## Protein Mo25 (Mo25) in Drosophila melanogaster [P91891]

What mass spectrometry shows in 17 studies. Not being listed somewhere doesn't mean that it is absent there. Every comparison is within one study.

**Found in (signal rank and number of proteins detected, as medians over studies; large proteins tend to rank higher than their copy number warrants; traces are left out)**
  S2R+ cells | no. 280 of 4200 (1 study)
  preblastoderm embryo extract | no. 520 of 2500 (1 study)
  S2 cells | no. 430 of 1400 (1 study)
  S2 cells (Drosophila melanogaster with Cricket paralysis virus) | no. 440 of 1400 (1 study)
  prepupa | no. 1000 of 6900 (1 study)
  testis | no. 940 of 5700 (1 study)
  larva | no. 1100 of 5100 (2 studies, 1000 to 1100)
  head | no. 1200 of 4600 (4 studies, 570 to 1600)
  midgut | no. 810 of 1900 (2 studies, 740 to 890)
  whole body | no. 1100 of 3100 (3 studies, 1100 to 1300)

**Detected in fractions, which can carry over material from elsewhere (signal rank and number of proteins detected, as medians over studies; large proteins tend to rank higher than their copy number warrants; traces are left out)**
  L2-4 cells, cytoplasm | no. 320 of 3300 (1 study)
  L2-4 cells, soluble nuclear extract | no. 380 of 3800 (1 study)
  L2-4 cells, chromatin | no. 430 of 3400 (1 study)
  L2-4 cells, membranes | no. 470 of 3900 (1 study)
  S2 cells, lipid droplets | no. 550 of 4100 (1 study)

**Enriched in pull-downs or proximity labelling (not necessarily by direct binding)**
  cytosolic V5-TurboID vs lacZ without TurboID, in NeutrAvidin pull-downs of biotinylated proteins from fat body of non-ablated Drosophila melanogaster larvae, sampled at the 0 h time point: quantified only in cytosolic V5-TurboID (n=3)